## Metabolites identified in pooled methanol extracts of Komagataella phaffii cells

Komagataella phaffii, formerly known as Pichia pastoris, is a methylotrophic yeast widely used as a host for producing recombinant proteins. Yeast cells were extracted with methanol, and the extracts were pooled into a quality-control sample. This pool was analysed by reverse-phase LC-MS/MS in positive ion mode, and compounds were named by matching their fragment spectra to reference libraries.

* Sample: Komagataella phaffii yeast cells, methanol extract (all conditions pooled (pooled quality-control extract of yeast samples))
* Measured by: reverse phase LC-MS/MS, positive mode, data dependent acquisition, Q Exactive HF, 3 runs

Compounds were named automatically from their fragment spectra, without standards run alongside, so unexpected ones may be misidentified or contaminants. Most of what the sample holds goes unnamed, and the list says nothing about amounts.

Name,Runs seen in
Acadesine,3/3
ADP,3/3
AMP,3/3
Arginine,3/3
Argininosuccinic acid,3/3
Aspartic acid,3/3
CDP-choline,3/3
Citric acid,3/3
Citrulline,3/3
Glu-Gly,3/3
Glutamic acid,3/3
Glutamine,3/3
Histidinol,3/3
Kynurenine,3/3
Methionine,3/3
Methionine sulfoxide,3/3
N-Acetylglutamic acid,3/3
Pantothenic acid,3/3
S-Adenosylhomocysteine,3/3
4-Guanidinobutanoic acid,2/3
N6-Succinyl-AMP,2/3
Pseudouridine,2/3

Many of the matches are intermediates of amino acid biosynthesis. N-acetylglutamic acid, citrulline, argininosuccinic acid and arginine trace the arginine pathway, and histidinol belongs to histidine synthesis. Purine metabolism is represented by AICA riboside (acadesine), adenylosuccinate (N6-succinyl-AMP), AMP and ADP, while S-adenosylhomocysteine comes from the methyl cycle. The three runs are repeated injections of the same pooled extract, not independent samples.